Title: Tc00.1047053509497.20 Uncharacterized protein, Trypanosoma cruzi

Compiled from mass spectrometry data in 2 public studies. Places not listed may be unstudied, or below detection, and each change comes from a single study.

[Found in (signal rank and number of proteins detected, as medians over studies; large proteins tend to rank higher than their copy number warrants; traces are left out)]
amastigotes [#280 of 4700 (1 study)]
trypomastigotes [#280 of 3400 (1 study)]
cultured cells [#350 of 1900 (1 study)]
epimastigotes [#750 of 7500 (1 study)]
cultured cells [#470 of 1900 (1 study)]